**Rab-like protein 3 (RABL3), Homo sapiens (entries 1 to 294 of 589)**

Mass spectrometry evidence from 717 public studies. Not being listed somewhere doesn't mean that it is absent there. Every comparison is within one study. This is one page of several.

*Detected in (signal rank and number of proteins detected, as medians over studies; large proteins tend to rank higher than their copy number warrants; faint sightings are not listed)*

vertebra bone marrow: no. 200 of 5400 (1 study)
pelvis bone marrow: no. 210 of 5500 (1 study)
skull bone marrow: no. 220 of 4300 (1 study)
NIH:OVCAR-3 cells: no. 260 of 4900 (1 study)
CaOV3 cells: no. 280 of 5000 (1 study)
pelvis: no. 320 of 5400 (1 study)
vertebra: no. 360 of 5700 (1 study)
ES-2 cells: no. 340 of 4800 (1 study)
IGROV1 cells: no. 360 of 5200 (1 study)
KURAMOCHI cells: no. 360 of 5100 (1 study)
OVSAHO cells: no. 410 of 5000 (1 study)
kidney tubules: no. 520 of 5000 (1 study)
skull: no. 490 of 4200 (2 studies, 360 to 620)
HEL cells: no. 650 of 5500 (1 study)
KM12C cells: no. 750 of 6800 (1 study)
KM12SM cells: no. 770 of 6700 (1 study)
carotid atherosclerotic plaque: no. 720 of 4400 (1 study)
subcutaneous adipose tissue: no. 770 of 4800 (2 studies, 720 to 820)
skin tumor: no. 1100 of 6500 (1 study)
MCF7 and T47D cells: no. 1300 of 7400 (1 study)
DKFZ-BT66 cells: no. 1100 of 5700 (1 study)
substantia nigra: no. 1100 of 5000 (2 studies, 580 to 1600)
NCI-H2030 cells: no. 1200 of 6200 (1 study)
iPSC-derived cardioids: no. 1100 of 4600 (1 study)
lung adenocarcinoma cells: no. 1400 of 7100 (2 studies, 420 to 2400)
DKFZ-BT40 cells: no. 1300 of 5600 (1 study)
pancreatic cancer cells: no. 1100 of 4000 (1 study)
lung microvascular endothelial cells: no. 1200 of 4600 (1 study)
pancreas: no. 1400 of 6200 (3 studies, 800 to 3100)
exocrine pancreas: no. 1400 of 5800 (2 studies, 1300 to 1500)
iPSC-derived dopaminergic neurons: no. 1800 of 8800 (1 study)
sperm: no. 1300 of 5000 (5 studies, 1100 to 3000)
EGI-1 cells: no. 1500 of 5800 (1 study)
pancreatic stroma: no. 1400 of 5300 (1 study)
T-ALL cells: no. 1700 of 7500 (1 study)
jejunal enterocytes: no. 1500 of 6200 (1 study)
iPSC-derived astrocytes: no. 1600 of 6800 (4 studies, 680 to 3200)
midbrain organoids: no. 1600 of 6300 (1 study)
trophectoderm-like cells: no. 1800 of 8600 (1 study)
double-positive cells: no. 1500 of 5800 (1 study)
LP-1 cells: no. 1800 of 8100 (1 study)
neurons: no. 1500 of 5800 (1 study)
UMRC-2 cells: no. 1000 of 2400 (1 study)
OPM-2 cells: no. 1900 of 8100 (1 study)
cancer-associated fibroblasts: no. 1700 of 6700 (2 studies, 690 to 2700)
astrocytes: no. 1300 of 4000 (3 studies, 530 to 2300)
Merkel cell carcinoma xenograft tumor (Homo sapiens with Mus musculus): no. 2200 of 11000 (1 study)
brain microvascular endothelial cells: no. 1500 of 4500 (4 studies, 1400 to 2800)
exocrine pancreas parenchyma: no. 1700 of 5900 (1 study)
gingival epithelial cells: no. 750 of 1100 (1 study)
induced neurons: no. 1700 of 5900 (5 studies, 140 to 4500)
AC16 cells (Homo sapiens with Severe acute respiratory syndrome coronavirus 2): no. 1500 of 4400 (1 study)
Huh7 cells (Homo sapiens with SARS coronavirus): no. 1800 of 6500 (1 study)
iPSC-derived macrophages: no. 2000 of 7200 (2 studies, 1300 to 2600)
blood neutrophils: no. 1500 of 4300 (5 studies, 190 to 3500)
SK-OV-3 cells: no. 1600 of 4900 (2 studies, 480 to 2700)
Purkinje cells: no. 1400 of 3400 (1 study)
KCNR cells: no. 2200 of 8700 (1 study)
medulloblastoma: no. 2100 of 7700 (2 studies, 1700 to 2500)
JHOC-5 cells: no. 2000 of 6900 (2 studies, 380 to 3600)
articular chondrocytes: no. 2000 of 7200 (1 study)
2-cell embryo: no. 1900 of 6100 (1 study)
A431 cells: no. 2100 of 7900 (3 studies, 1100 to 2900)
MAST109 cells: no. 2300 of 8700 (1 study)
retinal pigment epithelium: no. 2000 of 7100 (1 study)
testis: no. 1800 of 5700 (1 study)
NCI-H660 cells: no. 2400 of 9500 (1 study)
colorectal adenoma: no. 1800 of 5200 (2 studies, 800 to 2700)
HD-MB03 cells: no. 1600 of 4300 (2 studies, 1300 to 1900)
colorectal tumor: no. 2200 of 8000 (2 studies, 1400 to 3100)
THP-1 macrophages: no. 1900 of 5500 (4 studies, 1500 to 2700)
SaOS-2 cells: no. 1800 of 5400 (2 studies, 990 to 2700)
breast: no. 2000 of 6600 (2 studies, 1500 to 2600)
skeletal muscle: no. 1600 of 3900 (2 studies, 1200 to 2000)
pancreatic neuroendocrine neoplasm: no. 2100 of 7000 (1 study)
CA1 region of hippocampus: no. 1900 of 5300 (1 study)
anterior lens capsule: no. 1900 of 5500 (1 study)
tumor-associated macrophages: no. 1800 of 4700 (2 studies, 1500 to 2000)
thoracic aorta: no. 2100 of 6800 (1 study)
differentiated neural progenitor cells: no. 2000 of 5900 (1 study)
H441 cells: no. 2300 of 7600 (3 studies, 1200 to 3000)
AMO-1 cells: no. 1600 of 3900 (2 studies, 570 to 2700)
bone marrow stromal stem cells: no. 1600 of 3700 (1 study)
Mast97 cells: no. 2400 of 8700 (1 study)
synovial membrane: no. 2200 of 7000 (1 study)
neural stem cells: no. 2400 of 8400 (2 studies, 2300 to 2500)
T-REx-293 cells: no. 2500 of 8900 (1 study)
brain: no. 2000 of 5500 (2 studies, 630 to 3300)
SNU-C5 cells (Homo sapiens with Escherichia coli): no. 2600 of 9100 (1 study)
fibroblasts: no. 2200 of 6800 (5 studies, 620 to 3800)
HFF-1 cells: no. 2200 of 6500 (2 studies, 1900 to 2400)
heart: no. 1800 of 4300 (2 studies, 1300 to 2300)
lung: no. 2600 of 8800 (3 studies, 2300 to 3500)
prostate cancer cells: no. 2500 of 8400 (2 studies, 2000 to 3000)
astrocytes (Homo sapiens with Human immunodeficiency virus 1 with Severe acute respiratory syndrome coronavirus 2): no. 2100 of 5600 (1 study)
colorectal cancer organoids: no. 2200 of 6200 (1 study)
iPSC-derived midbrain progenitor cells: no. 2300 of 6700 (1 study)
hepatocyte spheroids: no. 1500 of 3100 (1 study)
medulloblastoma tumor: no. 2500 of 8300 (1 study)
HMy2.C1R cells: no. 2500 of 7700 (1 study)
OV231 cells: no. 2400 of 7200 (1 study)
induced hepatocytes: no. 2100 of 5900 (1 study)
neural progenitor cells: no. 2400 of 7300 (3 studies, 1600 to 2600)
PC-3 cells: no. 2400 of 7200 (6 studies, 1800 to 3600)
induced pluripotent stem cells: no. 2500 of 7800 (11 studies, middle half 2300 to 3900)
RPMI-8226 cells: no. 2200 of 6200 (2 studies, 1900 to 2500)
PEO1 cells: no. 2300 of 6300 (1 study)
H460 cells: no. 2300 of 6500 (1 study)
astrocytes (Homo sapiens with Severe acute respiratory syndrome coronavirus 2): no. 2200 of 5600 (1 study)
breast cell lines: no. 1400 of 2300 (1 study)
SNU-C5 cells: no. 2600 of 8000 (1 study)
primary hepatocytes: no. 2100 of 5400 (2 studies, 1700 to 2500)
THP-1 cells: no. 2200 of 6000 (11 studies, middle half 1800 to 3000)
SW1463 cells: no. 2700 of 8600 (1 study)
skin fibroblasts: no. 2100 of 5100 (4 studies, 580 to 3000)
SW480 cells: no. 2600 of 7900 (5 studies, 860 to 4000)
kidney: no. 2000 of 4500 (3 studies, 1600 to 2500)
AC16 cells: no. 2400 of 6500 (2 studies, 1900 to 2800)
NCI-H1975 cells: no. 2600 of 7900 (1 study)
A2780 cells: no. 2500 of 7300 (3 studies, 260 to 2900)
BE(2)-C cells: no. 2500 of 7400 (1 study)
stem cell-derived cerebral organoids: no. 2200 of 5600 (1 study)
OVCAR-8 cells: no. 2400 of 6300 (2 studies, 1100 to 3600)
NB1 cells: no. 2700 of 8300 (2 studies, 2500 to 2900)
Huh7 cells (Homo sapiens with MERS coronavirus): no. 2500 of 6900 (1 study)
iPSC-derived neural cells: no. 2700 of 8300 (1 study)
germinal vesicle oocytes: no. 2300 of 6000 (1 study)
SEM cells: no. 2700 of 8100 (1 study)
T cells: no. 2000 of 4400 (3 studies, 840 to 3500)
KM12L4a cells: no. 2300 of 5600 (1 study)
jejunal mucosa: no. 2400 of 6400 (1 study)
liver metastasis: no. 2500 of 7000 (1 study)
LX-2 cells: no. 2600 of 7300 (2 studies, 1200 to 4000)
differentiated neurons: no. 1700 of 3200 (1 study)
cortical plate: no. 1600 of 2600 (1 study)
LGG275 astrocytoma cells: no. 2300 of 5300 (1 study)
LNCaP cells: no. 2500 of 6300 (5 studies, 2400 to 3400)
breast tumor: no. 2200 of 4700 (4 studies, 1300 to 2500)
granulosa cells: no. 2100 of 4600 (2 studies, 2100 to 2200)
patient-derived glioblastoma cells: no. 2000 of 4100 (1 study)
hepatocytes: no. 2000 of 4000 (6 studies, 1600 to 2600)
kidney cortex: no. 2500 of 6200 (1 study)
Hep3B2.1-7 cells: no. 2600 of 6600 (1 study)
HFFF-TERT fibroblasts (Homo sapiens with Human betaherpesvirus 5): no. 2800 of 7800 (1 study)
AML blasts: no. 2400 of 5800 (2 studies, 1500 to 3300)
cerebral organoids: no. 2500 of 6100 (6 studies, 1300 to 3600)
DAOY cells: no. 2500 of 5900 (2 studies, 2100 to 2800)
aortic endothelial cells: no. 3000 of 8600 (1 study)
iPSC-derived astrocytes (Homo sapiens with JC polyomavirus): no. 2800 of 7600 (1 study)
fibroblasts (Homo sapiens with Human betaherpesvirus 5): no. 2700 of 6900 (1 study)
MCF-7 cells: no. 2500 of 6100 (22 studies, middle half 2000 to 2800)
dermal fibroblasts: no. 2500 of 5700 (8 studies, middle half 2100 to 3000)
MD55A3 cells: no. 2800 of 7700 (1 study)
motor cortex: no. 1800 of 3000 (1 study)
QBI-293 cells: no. 2700 of 7000 (1 study)
iPSC-derived midbrain dopaminergic neurons: no. 2700 of 6800 (2 studies, 2000 to 3400)
SK-N-BE(2)-C cells: no. 2200 of 4700 (1 study)
HEK293 cells: no. 2800 of 7100 (30 studies, middle half 2100 to 3600)
U251 cells: no. 2700 of 6600 (2 studies, 2200 to 3200)
Panc-1 cells: no. 2700 of 6600 (5 studies, 560 to 3500)
blood outgrowth endothelial cells: no. 3000 of 8300 (1 study)
pancreatic islets: no. 2500 of 5800 (2 studies, 1900 to 3100)
neuroepithelial stem cells: no. 1900 of 3200 (1 study)
ventricular zone: no. 1700 of 2600 (1 study)
HCT-15 cells: no. 2400 of 5400 (1 study)
liver endothelial cells: no. 3100 of 8400 (1 study)
MFM223 and MDA-MB-231 cells: no. 2800 of 6900 (1 study)
liver: no. 2300 of 4900 (13 studies, middle half 1600 to 2700)
MRC-5 cells: no. 2600 of 5900 (1 study)
dentate gyrus: no. 2300 of 4900 (1 study)
prefrontal cortex: no. 3100 of 8500 (1 study)
Flp-In T-REx 293 cells: no. 3100 of 8300 (1 study)
MRC-5 cells (Homo sapiens with Simian adenovirus Y25 with Severe acute respiratory syndrome coronavirus 2): no. 2600 of 5900 (1 study)
bone marrow plasma cells: no. 2400 of 4900 (2 studies, 2100 to 2700)
22Rv1 cells: no. 2500 of 5600 (6 studies, 1700 to 3300)
HCC1937 cells: no. 2200 of 4100 (1 study)
SK-N-BE(2) cells: no. 2700 of 6600 (2 studies, 2000 to 3500)
imBMEP-A cells: no. 2000 of 3500 (1 study)
low-grade serous ovarian carcinoma cell lines: no. 2500 of 5500 (1 study)
CD4+ CAR-T cells: no. 2400 of 5100 (1 study)
SET-2 cells: no. 2600 of 5900 (1 study)
OECM-1 cells: no. 2800 of 6700 (1 study)
Jurkat cells: no. 3000 of 7500 (7 studies, 2400 to 4400)
Calu-3 cells: no. 3000 of 7400 (2 studies, 2900 to 3100)
DLD-1 cells: no. 2800 of 6600 (5 studies, 1400 to 4900)
Huh7 cells: no. 3000 of 7600 (7 studies, 1600 to 4600)
OCI cells: no. 1800 of 2600 (1 study)
prostate tumor orthograft (Homo sapiens with Mus musculus): no. 1900 of 3000 (1 study)
embryonic stem cells: no. 3100 of 8100 (4 studies, 2600 to 3700)
mesenchymal stem cells: no. 2900 of 6900 (2 studies, 2700 to 3000)
cultured adipocytes: no. 2700 of 6000 (1 study)
SH-SY5Y cells: no. 3100 of 8000 (10 studies, middle half 2500 to 3400)
OVCAR-3 cells: no. 3300 of 8700 (2 studies, 3100 to 3400)
LPS141 cells: no. 2800 of 6600 (1 study)
leukemic stem/progenitor cells: no. 3100 of 7800 (1 study)
SCC-25 cells: no. 2000 of 3300 (1 study)
GP2d cells: no. 2800 of 6200 (1 study)
Calu-3 cells (Homo sapiens with Severe acute respiratory syndrome coronavirus 2): no. 3000 of 7400 (3 studies, 2500 to 3200)
cancer cell lines: no. 2900 of 6900 (2 studies, 2600 to 3300)
mobilized peripheral blood CD34+ cells: no. 3200 of 8300 (1 study)
GSC456 glioblastoma stem cells: no. 3000 of 7000 (1 study)
colon: no. 2400 of 4400 (3 studies, 1900 to 3500)
iPSC-derived cardiac cells: no. 2900 of 6800 (1 study)
iPSC-derived microglia: no. 2800 of 6500 (3 studies, 2000 to 3300)
293T cells (Homo sapiens with Severe acute respiratory syndrome coronavirus 2): no. 3100 of 7600 (1 study)
temporal cortex: no. 2500 of 4800 (2 studies, 1900 to 3000)
NALM-6 cells: no. 3200 of 8100 (1 study)
CD8+ CAR-T cells: no. 2800 of 6400 (1 study)
CHME3 cells: no. 2200 of 3800 (1 study)
HepG2 cells: no. 3100 of 7400 (14 studies, middle half 2500 to 3400)
nasal mucosa: no. 2300 of 4000 (1 study)
293T cells: no. 3100 of 7600 (1 study)
iPSC-derived podocytes: no. 2100 of 3400 (1 study)
N/TERT-1 keratinocytes: no. 3000 of 6900 (1 study)
brain organoids (Homo sapiens with Oropouche virus): no. 2600 of 5200 (1 study)
hippocampus: no. 2500 of 4700 (2 studies, 2200 to 2700)
intestinal organoid monolayers (Homo sapiens with microbial community): no. 2900 of 6300 (1 study)
iPSC-derived cardiomyocytes: no. 2900 of 6400 (4 studies, 1500 to 3700)
MCF10A cells: no. 3100 of 7200 (5 studies, 1100 to 3900)
SNU-423 cells: no. 3000 of 6600 (1 study)
A673 cells: no. 2900 of 6300 (1 study)
lung endothelial cells: no. 3400 of 8500 (1 study)
brain endothelial cells: no. 3400 of 8500 (1 study)
MM.1S cells: no. 2700 of 5400 (7 studies, 1700 to 3000)
SCaBER cells: no. 2700 of 5400 (1 study)
cardiac endothelial cells: no. 3400 of 8400 (1 study)
glioblastoma cells: no. 3100 of 7200 (3 studies, 2200 to 6300)
iPSC-derived neuronal cells: no. 3200 of 7600 (1 study)
ovarian carcinoma: no. 2400 of 4400 (1 study)
HUVEC: no. 3400 of 8500 (3 studies, 3300 to 3600)
HEK293T cells: no. 3000 of 6700 (24 studies, middle half 2700 to 3700)
soleus muscle: no. 2200 of 3600 (1 study)
patient-derived tumoroids: no. 3000 of 6600 (1 study)
SK-N-SH cells (Homo sapiens with West Nile virus): no. 2100 of 3200 (1 study)
A549 cells (Homo sapiens with Simian adenovirus Y25 with Severe acute respiratory syndrome coronavirus 2): no. 3000 of 6400 (1 study)
K562 cells: no. 3100 of 7000 (15 studies, middle half 2900 to 3400)
telencephalic organoids: no. 2900 of 5900 (1 study)
gingival fibroblasts (Homo sapiens with Human alphaherpesvirus 1): no. 2700 of 5200 (1 study)
glioblastoma primary cells: no. 2100 of 3200 (1 study)
SK-MEL-147 cells: no. 3300 of 8000 (1 study)
kidney tubulointerstitium: no. 3100 of 6800 (1 study)
melanoma: no. 3200 of 7300 (3 studies, 3000 to 4800)
hESC-derived organoids: no. 3200 of 7200 (1 study)
keratinocytes: no. 2500 of 4300 (3 studies, 860 to 3300)
A549 cells (Homo sapiens with Influenza A virus): no. 3500 of 8800 (2 studies, 3400 to 3700)
myoblasts: no. 2200 of 3400 (1 study)
A-498 cells: no. 3300 of 7400 (1 study)
limbal epithelial stem cells: no. 2400 of 4100 (1 study)
U1 cells (Homo sapiens with Human immunodeficiency virus 1): no. 3000 of 6400 (1 study)
PL-21 cells: no. 2900 of 5700 (1 study)
Hs 578T cells: no. 2800 of 5600 (2 studies, 2700 to 2900)
D283 Med cells: no. 3700 of 9600 (1 study)
A549 cells: no. 3300 of 7300 (15 studies, middle half 2300 to 3700)
COR-L24 cells: no. 3500 of 8500 (1 study)
kidney endothelial cells: no. 3500 of 8500 (1 study)
T47D cells: no. 2900 of 5700 (4 studies, 2200 to 3500)
proximal tubular epithelial cells: no. 3000 of 6400 (1 study)
CD4+ T cells: no. 3400 of 7700 (2 studies, 1700 to 5000)
RH36 cells: no. 2500 of 4300 (1 study)
pericytes: no. 3100 of 6500 (1 study)
SKM-1 cells: no. 3000 of 6000 (1 study)
osteoblasts: no. 3200 of 7100 (1 study)
endometrium: no. 2400 of 4000 (1 study)
monocyte-derived macrophages: no. 2900 of 5800 (4 studies, 1900 to 3300)
Huh7 cells (Homo sapiens with Severe acute respiratory syndrome coronavirus 2): no. 3000 of 5900 (2 studies, 2800 to 3200)
MM6 cells: no. 3000 of 5900 (1 study)
NT2-D1 cells: no. 2700 of 4800 (1 study)
H1299 cells: no. 3400 of 7500 (2 studies, 2100 to 4600)
ME-1 cells: no. 2900 of 5800 (1 study)
MCF7-TR cells: no. 2200 of 3100 (1 study)
head and neck squamous cell carcinoma tumor: no. 3700 of 9200 (1 study)
bone marrow mesenchymal stem cells: no. 2900 of 5500 (2 studies, 2500 to 3200)
MV4-11 cells: no. 3200 of 6700 (5 studies, 2300 to 3600)
CD34+ hematopoietic stem/progenitor cells: no. 3300 of 7000 (1 study)
RD cells: no. 3400 of 7700 (2 studies, 3200 to 3600)
HEK293 Flp-In cells: no. 3600 of 8400 (1 study)
HK-2 cells: no. 2700 of 4600 (2 studies, 2300 to 3000)
U-87 MG cells: no. 3500 of 7900 (2 studies, 2500 to 4500)
HK-2 cells (Homo sapiens with Severe acute respiratory syndrome coronavirus 2): no. 2600 of 4300 (1 study)
lung tumor: no. 3200 of 6800 (2 studies, 2700 to 3800)
AML cells: no. 3000 of 5800 (4 studies, 2900 to 3500)
hippocampal graft (Homo sapiens with Mus musculus): no. 3400 of 7600 (1 study)
Kasumi-1 cells: no. 2800 of 5200 (2 studies, 2200 to 3400)
lymphoma cell lines: no. 3800 of 9100 (1 study)
KMS-34 cells: no. 2700 of 4700 (1 study)
cerebellum: no. 2400 of 3800 (2 studies, 2200 to 2700)
Caco-2 cells (Homo sapiens with Severe acute respiratory syndrome coronavirus 2): no. 2900 of 5200 (3 studies, 2500 to 3100)
microglia: no. 3400 of 7200 (1 study)
Caco-2 cells: no. 2900 of 5200 (3 studies, 2400 to 3000)
myoblasts (Homo sapiens with Zika virus): no. 2300 of 3300 (1 study)
Ramos cells: no. 3200 of 6600 (3 studies, 2800 to 4100)
peripheral blood leukemia cells: no. 3000 of 5600 (3 studies, 2800 to 3600)
HSMM-C3 cells: no. 2600 of 4100 (1 study)
HEL92.1.7 cells: no. 3000 of 5800 (1 study)